# Dolichyl-diphosphooligosaccharide--protein glycosyltransferase 48 kDa subunit (DDOST), Bos taurus [A6QPY0]

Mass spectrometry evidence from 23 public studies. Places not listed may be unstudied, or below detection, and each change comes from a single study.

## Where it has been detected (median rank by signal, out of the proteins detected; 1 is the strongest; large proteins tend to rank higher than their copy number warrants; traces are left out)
- granulosa cells	rank 170 of 4100 (1 study)
- cumulus cells	rank 130 of 2100 (1 study)
- anterior pituitary	rank 260 of 3800 (1 study)
- MDBK cells (Bos taurus with Caprine alphaherpesvirus 1)	rank 300 of 3100 (1 study)
- myoblasts	rank 380 of 4800 (1 study)
- peripheral blood lymphocytes	rank 270 of 1900 (1 study)
- corpus luteum	rank 300 of 1700 (1 study)
- MDBK cells	rank 400 of 3100 (1 study)
- testis	rank 510 of 4400 (1 study)
- 8-12 cell embryo	rank 420 of 1600 (1 study)
- blastocyst	rank 500 of 2200 (2 studies, 280 to 720)
- milk somatic cells	rank 430 of 1500 (1 study)
- embryo	rank 470 of 1700 (1 study)
- endometrial epithelial cells	rank 490 of 1700 (1 study)
- rumen epithelium	rank 700 of 3000 (1 study)
- 4-6 cell embryo	rank 630 of 1600 (1 study)
- kidney	rank 1200 of 5200 (1 study)
- liver	rank 460 of 720 (1 study)
- arcuate nucleus	rank 1600 of 4300 (1 study)
- submandibular gland	rank 2000 of 3100 (1 study)

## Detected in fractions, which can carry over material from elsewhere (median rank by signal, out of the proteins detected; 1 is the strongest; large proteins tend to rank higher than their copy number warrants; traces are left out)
- endometrium, decellularized extracellular matrix	rank 290 of 1900 (1 study)
- oviduct, decellularized extracellular matrix	rank 360 of 2500 (1 study)
- liver, membranes	rank 250 of 1000 (1 study)
- ovarian cortex, decellularized extracellular matrix	rank 350 of 1900 (1 study)
- rod outer segments, membranes	rank 480 of 2900 (1 study)
- ovarian medulla, decellularized extracellular matrix	rank 560 of 2200 (1 study)
- heart, mitochondria	rank 930 of 3500 (1 study)

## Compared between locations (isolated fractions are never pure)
- insoluble fraction of lens cortex fiber cells from bovine lenses; outer cortex region 1 vs outer cortex region 2: 4x higher (n=4)
- Bos taurus decellularized extracellular matrix; ovarian cortex vs ovarian medulla: 1.6x higher (n=10)